# XP_046757469.1 valine--tRNA ligase-like, partial, Gallus gallus

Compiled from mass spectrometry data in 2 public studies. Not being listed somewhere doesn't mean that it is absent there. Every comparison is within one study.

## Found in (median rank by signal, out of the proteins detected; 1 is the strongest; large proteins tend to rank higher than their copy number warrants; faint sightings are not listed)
• DF-1 cells (Gallus gallus with Infectious bursal disease virus)	no. 870 of 2900 (1 study)
• DF-1 cells	no. 890 of 2800 (1 study)
• upper beak epithelium	no. 840 of 1500 (1 study)
• egg tooth	no. 820 of 1400 (1 study)